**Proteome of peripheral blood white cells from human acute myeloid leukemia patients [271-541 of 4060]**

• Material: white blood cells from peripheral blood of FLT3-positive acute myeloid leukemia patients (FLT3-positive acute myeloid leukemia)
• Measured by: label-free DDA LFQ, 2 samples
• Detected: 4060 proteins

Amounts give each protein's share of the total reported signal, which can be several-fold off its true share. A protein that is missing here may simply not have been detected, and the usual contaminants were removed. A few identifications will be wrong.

271. LMNB2 Lamin-B2; 0.07%
272. CCT4 T-complex protein 1 subunit delta; 0.069%
273. PDLIM1 PDZ and LIM domain protein 1; 0.069%
274. EWSR1 RNA-binding protein EWS; 0.068%
275. PPP1CA Serine/threonine-protein phosphatase PP1-alpha catalytic subunit; 0.068%
276. RPS8 Small ribosomal subunit protein eS8; 0.068%
277. ATP5PO ATP synthase peripheral stalk subunit OSCP, mitochondrial; 0.068%
278. SND1 Staphylococcal nuclease domain-containing protein 1; 0.067%
279. RPL10A Large ribosomal subunit protein uL1; 0.067%
280. ELAVL1 ELAV-like protein 1; 0.067%
281. THRAP3 Thyroid hormone receptor-associated protein 3; 0.067%
282. FKBP1A Peptidyl-prolyl cis-trans isomerase FKBP1A; 0.066%
283. DDX5 Probable ATP-dependent RNA helicase DDX5; 0.066%
284. GRHPR Glyoxylate reductase/hydroxypyruvate reductase; 0.066%
285. EFTUD2 116 kDa U5 small nuclear ribonucleoprotein component; 0.066%
286. RPL5 Large ribosomal subunit protein uL18; 0.065%
287. ESYT1 Extended synaptotagmin-1; 0.065%
288. ATP5PB ATP synthase peripheral stalk subunit b, mitochondrial; 0.065%
289. NUP210 Nuclear pore membrane glycoprotein 210; 0.065%
290. VDAC3 Non-selective voltage-gated ion channel VDAC3; 0.065%
291. CCT6A T-complex protein 1 subunit zeta; 0.065%
292. IMMT MICOS complex subunit MIC60; 0.065%
293. UGGT1 UDP-glucose:glycoprotein glucosyltransferase 1; 0.065%
294. FERMT3 Fermitin family homolog 3; 0.065%
295. SUPT16H FACT complex subunit SPT16; 0.064%
296. RPLP0/RPLP0P6 Large ribosomal subunit protein uL10; 0.064%
297. PDCD6IP Programmed cell death 6-interacting protein; 0.064%
298. CAND1 Cullin-associated NEDD8-dissociated protein 1; 0.064%
299. RUVBL1 RuvB-like 1; 0.064%
300. CCT7 T-complex protein 1 subunit eta; 0.064%
301. SMARCC2 SWI/SNF complex subunit SMARCC2; 0.064%
302. ETFA Electron transfer flavoprotein subunit alpha, mitochondrial; 0.064%
303. SH3BGRL3 SH3 domain-binding glutamic acid-rich-like protein 3; 0.064%
304. PSMA6 Proteasome subunit alpha type-6; 0.063%
305. RPN2 Dolichyl-diphosphooligosaccharide--protein glycosyltransferase subunit 2; 0.063%
306. CRIP1 Cysteine-rich protein 1; 0.062%
307. HSPE1-MOB4 Protein HSPE1-MOB4; 0.062%
308. ARPC2 Actin-related protein 2/3 complex subunit 2; 0.062%
309. UBE2N Ubiquitin-conjugating enzyme E2 N; 0.062%
310. HSD17B10 3-hydroxyacyl-CoA dehydrogenase type-2; 0.062%
311. FUS RNA-binding protein FUS; 0.062%
312. COPA Coatomer subunit alpha; 0.062%
313. XPO1 Exportin-1; 0.061%
314. RPS15A Small ribosomal subunit protein uS8; 0.061%
315. CAPG Macrophage-capping protein; 0.061%
316. CHD4 Chromodomain-helicase-DNA-binding protein 4; 0.061%
317. EIF3A Eukaryotic translation initiation factor 3 subunit A; 0.061%
318. GSTK1 Glutathione S-transferase kappa 1; 0.061%
319. CORO1A Coronin-1A; 0.06%
320. EEF1D Elongation factor 1-delta; 0.06%
321. RPS9 Small ribosomal subunit protein uS4; 0.06%
322. CPT1A Carnitine O-palmitoyltransferase 1, liver isoform; 0.06%
323. RPL30 Large ribosomal subunit protein eL30; 0.06%
324. RBBP7 Histone-binding protein RBBP7; 0.059%
325. DOCK2 Dedicator of cytokinesis protein 2; 0.059%
326. SRSF6 Serine/arginine-rich splicing factor 6; 0.059%
327. RHOA/RHOC Transforming protein RhoA; 0.059%
328. RPS13 Small ribosomal subunit protein uS15; 0.059%
329. DYNLL1 Dynein light chain 1, cytoplasmic; 0.059%
330. G6PD Glucose-6-phosphate 1-dehydrogenase; 0.059%
331. ATP2A3 Sarcoplasmic/endoplasmic reticulum calcium ATPase 3; 0.058%
332. ATP5F1C ATP synthase F(1) complex subunit gamma, mitochondrial; 0.058%
333. DARS1 Aspartate--tRNA ligase, cytoplasmic; 0.058%
334. CCAR2 Cell cycle and apoptosis regulator protein 2; 0.058%
335. PPP2R1A Serine/threonine-protein phosphatase 2A 65 kDa regulatory subunit A alpha isoform; 0.058%
336. HCLS1 Hematopoietic lineage cell-specific protein; 0.058%
337. HP1BP3 Heterochromatin protein 1-binding protein 3; 0.058%
338. NUDT21 Cleavage and polyadenylation specificity factor subunit 5; 0.057%
339. SNRNP70 U1 small nuclear ribonucleoprotein 70 kDa; 0.057%
340. YWHAG 14-3-3 protein gamma; 0.057%
341. EIF4A3 Eukaryotic initiation factor 4A-III; 0.057%
342. PSMA1 Proteasome subunit alpha type-1; 0.057%
343. RPL7A Large ribosomal subunit protein eL8; 0.056%
344. SERBP1 SERPINE1 mRNA-binding protein 1; 0.056%
345. RPS16 Small ribosomal subunit protein uS9; 0.056%
346. GSTO1 Glutathione S-transferase omega-1; 0.055%
347. BCLAF1 Bcl-2-associated transcription factor 1; 0.055%
348. YWHAB 14-3-3 protein beta/alpha; 0.055%
349. ACIN1 Apoptotic chromatin condensation inducer in the nucleus; 0.055%
350. APMAP Adipocyte plasma membrane-associated protein; 0.055%
351. RBM14 RNA-binding protein 14; 0.055%
352. YBX1 Nuclease-sensitive element-binding protein 1; 0.055%
353. EEF1G Elongation factor 1-gamma; 0.055%
354. MAGOHB Protein mago nashi homolog 2; 0.055%
355. ANXA7 Annexin A7; 0.055%
356. FKBP4 Peptidyl-prolyl cis-trans isomerase FKBP4; 0.054%
357. GATD3 Glutamine amidotransferase-like class 1 domain-containing protein 3, mitochondrial; 0.054%
358. MYL12A/MYL12B Myosin regulatory light chain 12A; 0.054%
359. MTHFD1 C-1-tetrahydrofolate synthase, cytoplasmic; 0.054%
360. S100A9 Protein S100-A9; 0.053%
361. STING1 Stimulator of interferon genes protein; 0.053%
362. DKC1 H/ACA ribonucleoprotein complex subunit DKC1; 0.053%
363. COX5A Cytochrome c oxidase subunit 5A, mitochondrial; 0.053%
364. SF3A1 Splicing factor 3A subunit 1; 0.053%
365. SSRP1 FACT complex subunit SSRP1; 0.052%
366. RTN4 Reticulon-4; 0.052%
367. RPL12 Large ribosomal subunit protein uL11; 0.052%
368. LYZ Lysozyme C; 0.052%
369. HSD17B4 Peroxisomal multifunctional enzyme type 2; 0.052%
370. ABHD14B Putative protein-lysine deacylase ABHD14B; 0.051%
371. TMED10 Transmembrane emp24 domain-containing protein 10; 0.051%
372. HADH Hydroxyacyl-coenzyme A dehydrogenase, mitochondrial; 0.051%
373. VAT1 Synaptic vesicle membrane protein VAT-1 homolog; 0.051%
374. RAP1B/RAP1BL Ras-related protein Rap-1b; 0.051%
375. STMN1 Stathmin; 0.05%
376. ECHS1 Enoyl-CoA hydratase, mitochondrial; 0.05%
377. SLC25A3 Solute carrier family 25 member 3; 0.05%
378. COMT Catechol O-methyltransferase; 0.05%
379. ATP5PD ATP synthase peripheral stalk subunit d, mitochondrial; 0.05%
380. CAPN1 Calpain-1 catalytic subunit; 0.05%
381. NDUFS1 NADH-ubiquinone oxidoreductase 75 kDa subunit, mitochondrial; 0.049%
382. IMPDH2 Inosine-5'-monophosphate dehydrogenase 2; 0.049%
383. C1QBP Complement component 1 Q subcomponent-binding protein, mitochondrial; 0.048%
384. RPL17 Large ribosomal subunit protein uL22; 0.048%
385. ACADVL Very long-chain specific acyl-CoA dehydrogenase, mitochondrial; 0.048%
386. ARRB1 Beta-arrestin-1; 0.048%
387. ERP29 Endoplasmic reticulum resident protein 29; 0.048%
388. MTPN Myotrophin; 0.048%
389. DDT/DDTL D-dopachrome decarboxylase; 0.048%
390. HNRNPA0 Heterogeneous nuclear ribonucleoprotein A0; 0.048%
391. MNDA Myeloid cell nuclear differentiation antigen; 0.048%
392. ATP6V1B2 V-type proton ATPase subunit B, brain isoform; 0.048%
393. MYO18A Unconventional myosin-XVIIIa; 0.048%
394. RALY RNA-binding protein Raly; 0.047%
395. PSMA3 Proteasome subunit alpha type-3; 0.047%
396. FMC1 Protein FMC1 homolog; 0.047%
397. VCL Vinculin; 0.047%
398. ARPC5 Actin-related protein 2/3 complex subunit 5; 0.047%
399. DEK Protein DEK; 0.047%
400. CD99 CD99 antigen; 0.047%
401. S100A8 Protein S100-A8; 0.046%
402. ANXA11 Annexin A11; 0.046%
403. SNRPB/SNRPN Small nuclear ribonucleoprotein-associated proteins B and B'; 0.046%
404. PDS5A Sister chromatid cohesion protein PDS5 homolog A; 0.046%
405. SYNCRIP Heterogeneous nuclear ribonucleoprotein Q; 0.046%
406. ANXA4 Annexin A4; 0.045%
407. MAP4 Microtubule-associated protein 4; 0.045%
408. COPB2 Coatomer subunit beta'; 0.045%
409. SF3A3 Splicing factor 3A subunit 3; 0.045%
410. SEPTIN2 Septin-2; 0.045%
411. SEPTIN7 Septin-7; 0.045%
412. MAPRE1 Microtubule-associated protein RP/EB family member 1; 0.045%
413. RNPEP Aminopeptidase B; 0.045%
414. SMC3 Structural maintenance of chromosomes protein 3; 0.045%
415. UBE2I SUMO-conjugating enzyme UBC9; 0.044%
416. PRMT1 Protein arginine N-methyltransferase 1; 0.044%
417. RBBP4 Histone-binding protein RBBP4; 0.044%
418. RPS19 Small ribosomal subunit protein eS19; 0.044%
419. CPSF6 Cleavage and polyadenylation specificity factor subunit 6; 0.044%
420. EIF3B Eukaryotic translation initiation factor 3 subunit B; 0.044%
421. PSMD11 26S proteasome non-ATPase regulatory subunit 11; 0.044%
422. OTUB1 Ubiquitin thioesterase OTUB1; 0.044%
423. PSMB1 Proteasome subunit beta type-1; 0.044%
424. CYC1 Cytochrome c1, heme protein, mitochondrial; 0.044%
425. ESD S-formylglutathione hydrolase; 0.043%
426. PSMC6 26S proteasome regulatory subunit 10B; 0.043%
427. RPL11 Large ribosomal subunit protein uL5; 0.043%
428. NASP Nuclear autoantigenic sperm protein; 0.043%
429. PSMD2 26S proteasome non-ATPase regulatory subunit 2; 0.043%
430. MCM2 DNA replication licensing factor MCM2; 0.043%
431. HNRNPDL Heterogeneous nuclear ribonucleoprotein D-like; 0.043%
432. LMAN1 Protein ERGIC-53; 0.042%
433. LRRC59 Leucine-rich repeat-containing protein 59; 0.042%
434. RPS18 Small ribosomal subunit protein uS13; 0.042%
435. RPS2 Small ribosomal subunit protein uS5; 0.042%
436. OPA1 Dynamin-like GTPase OPA1, mitochondrial; 0.042%
437. USP5 Ubiquitin carboxyl-terminal hydrolase 5; 0.042%
438. PSMA7 Proteasome subunit alpha type-7; 0.042%
439. YARS1 Tyrosine--tRNA ligase, cytoplasmic; 0.042%
440. SMC1A Structural maintenance of chromosomes protein 1A; 0.042%
441. RECQL ATP-dependent DNA helicase Q1; 0.042%
442. NUCB2 Nucleobindin-2; 0.042%
443. AKR1B1 Aldo-keto reductase family 1 member B1; 0.041%
444. KHDRBS1 KH domain-containing, RNA-binding, signal transduction-associated protein 1; 0.041%
445. VAPA Vesicle-associated membrane protein-associated protein A; 0.041%
446. PSME2 Proteasome activator complex subunit 2; 0.041%
447. CELF2 CUGBP Elav-like family member 2; 0.041%
448. GLO1 Lactoylglutathione lyase; 0.041%
449. ARPC4 Actin-related protein 2/3 complex subunit 4; 0.041%
450. SMARCA2 SWI/SNF-related matrix-associated actin-dependent regulator of chromatin subfamily A member 2; 0.04%
451. PSMA5 Proteasome subunit alpha type-5; 0.04%
452. COX5B Cytochrome c oxidase subunit 5B, mitochondrial; 0.04%
453. TWF2 Twinfilin-2; 0.04%
454. USP7 Ubiquitin carboxyl-terminal hydrolase 7; 0.04%
455. PUF60 Poly(U)-binding-splicing factor PUF60; 0.04%
456. TMEM43 Transmembrane protein 43; 0.04%
457. PSMB8 Proteasome subunit beta type-8; 0.04%
458. VARS1 Valine--tRNA ligase; 0.04%
459. RANBP2 E3 SUMO-protein ligase RanBP2; 0.04%
460. NHERF1 Na(+)/H(+) exchange regulatory cofactor NHE-RF1; 0.04%
461. SMARCA5 SWI/SNF-related matrix-associated actin-dependent regulator of chromatin subfamily A member 5; 0.04%
462. APRT Adenine phosphoribosyltransferase; 0.04%
463. ANP32E Acidic leucine-rich nuclear phosphoprotein 32 family member E; 0.04%
464. BANF1 Barrier-to-autointegration factor; 0.04%
465. COX6B1 Cytochrome c oxidase subunit 6B1; 0.039%
466. SUCLG2 Succinate--CoA ligase [GDP-forming] subunit beta, mitochondrial; 0.039%
467. LAP3 Cytosol aminopeptidase; 0.039%
468. PML Protein PML; 0.039%
469. TXNL1 Thioredoxin-like protein 1; 0.039%
470. RNASET2 Ribonuclease T2; 0.039%
471. EIF4H Eukaryotic translation initiation factor 4H; 0.039%
472. ECH1 Delta(3,5)-Delta(2,4)-dienoyl-CoA isomerase, mitochondrial; 0.039%
473. CYCS Cytochrome c; 0.039%
474. MCM3 DNA replication licensing factor MCM3; 0.039%
475. MAT2A S-adenosylmethionine synthase isoform type-2; 0.039%
476. GNAI2 Guanine nucleotide-binding protein G(i) subunit alpha-2; 0.039%
477. ITGB2 Integrin beta; 0.038%
478. ALDH9A1 4-trimethylaminobutyraldehyde dehydrogenase; 0.038%
479. ZYX Zyxin; 0.038%
480. CDV3 Protein CDV3 homolog; 0.038%
481. VPS35 Vacuolar protein sorting-associated protein 35; 0.038%
482. DDX6 Probable ATP-dependent RNA helicase DDX6; 0.038%
483. FSCN1 Fascin; 0.038%
484. NPEPPS Puromycin-sensitive aminopeptidase; 0.038%
485. PSMD6 26S proteasome non-ATPase regulatory subunit 6; 0.038%
486. F13A1 Coagulation factor XIII A chain; 0.038%
487. RPA1 Replication protein A 70 kDa DNA-binding subunit; 0.038%
488. PYGL Glycogen phosphorylase, liver form; 0.038%
489. U2AF2 Splicing factor U2AF 65 kDa subunit; 0.037%
490. EIF2S1 Eukaryotic translation initiation factor 2 subunit 1; 0.037%
491. DAZAP1 DAZ-associated protein 1; 0.037%
492. SRP9 Signal recognition particle 9 kDa protein; 0.037%
493. MCM6 DNA replication licensing factor MCM6; 0.037%
494. MANF Mesencephalic astrocyte-derived neurotrophic factor; 0.037%
495. FAH Fumarylacetoacetase; 0.037%
496. NNT NAD(P) transhydrogenase, mitochondrial; 0.036%
497. CTSC Dipeptidyl peptidase 1; 0.036%
498. PSAP Prosaposin; 0.036%
499. HDAC1 Histone deacetylase 1; 0.036%
500. SNRPF Small nuclear ribonucleoprotein F; 0.036%
501. CYRIB CYFIP-related Rac1 interactor B; 0.036%
502. RPS28 Small ribosomal subunit protein eS28; 0.036%
503. MCM4 DNA replication licensing factor MCM4; 0.036%
504. HNRNPH3 Heterogeneous nuclear ribonucleoprotein H3; 0.036%
505. COX4I1 Cytochrome c oxidase subunit 4 isoform 1, mitochondrial; 0.036%
506. CSE1L Exportin-2; 0.036%
507. PGM1 Phosphoglucomutase-1; 0.036%
508. PAICS Bifunctional phosphoribosylaminoimidazole carboxylase/phosphoribosylaminoimidazole succinocarboxamide synthetase; 0.036%
509. CCAR1 Cell division cycle and apoptosis regulator protein 1; 0.036%
510. KCNAB2 Voltage-gated potassium channel subunit beta-2; 0.035%
511. HMGA1 High mobility group protein HMG-I/HMG-Y; 0.035%
512. PFAS Phosphoribosylformylglycinamidine synthase; 0.035%
513. PRDX2 Peroxiredoxin-2; 0.035%
514. RPS11 Small ribosomal subunit protein uS17; 0.035%
515. MCM5 DNA replication licensing factor MCM5; 0.035%
516. MBOAT7 Membrane-bound acylglycerophosphatidylinositol O-acyltransferase MBOAT7; 0.035%
517. PSPC1 Paraspeckle component 1; 0.035%
518. MCM7 DNA replication licensing factor MCM7; 0.035%
519. BUB3 Mitotic checkpoint protein BUB3; 0.035%
520. SART3 Spliceosome associated factor 3, U4/U6 recycling protein; 0.035%
521. PDHA1 Pyruvate dehydrogenase E1 component subunit alpha, somatic form, mitochondrial; 0.035%
522. SNRPD3 Small nuclear ribonucleoprotein Sm D3; 0.034%
523. ELMO1 Engulfment and cell motility protein 1; 0.034%
524. MAN2B1 Lysosomal alpha-mannosidase; 0.034%
525. COPB1 Coatomer subunit beta; 0.034%
526. RAB14 Ras-related protein Rab-14; 0.034%
527. MT-CO2 Cytochrome c oxidase subunit 2; 0.034%
528. CACYBP Calcyclin-binding protein; 0.034%
529. GLOD4 Glyoxalase domain-containing protein 4; 0.034%
530. TFAM Transcription factor A, mitochondrial; 0.034%
531. AIFM1 Apoptosis-inducing factor 1, mitochondrial; 0.034%
532. RRBP1 Ribosome-binding protein 1; 0.034%
533. EIF6 Eukaryotic translation initiation factor 6; 0.034%
534. SUN2 SUN domain-containing protein 2; 0.034%
535. HK1 Hexokinase-1; 0.034%
536. LASP1 LIM and SH3 domain protein 1; 0.033%
537. SUCLG1 Succinate--CoA ligase [ADP/GDP-forming] subunit alpha, mitochondrial; 0.033%
538. TES Testin; 0.033%
539. PITRM1 Presequence protease, mitochondrial; 0.033%
540. CYB5R3 NADH-cytochrome b5 reductase 3; 0.033%
541. SEPTIN6 Septin-6; 0.033%